Title: Saccharomyces cerevisiae Large ribosomal subunit protein eL27B (RPL27B) [P0C2H7]

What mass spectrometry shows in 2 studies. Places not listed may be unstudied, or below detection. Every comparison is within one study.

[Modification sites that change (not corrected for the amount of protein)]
S105 phosphorylation (P0C2H7): Saccharomyces cerevisiae cells grown in SD medium | 8 days of starvation vs exponential growth, both untreated | 3× lower (n=3)
T98 phosphorylation (P0C2H7): Saccharomyces cerevisiae cells grown in SD medium | 8 days of starvation vs exponential growth, both untreated | 8.1× higher (n=3)
T98 phosphorylation (P0C2H7): Saccharomyces cerevisiae BY4741 cells | starvation vs exponential growth | 7.6× higher (n=2)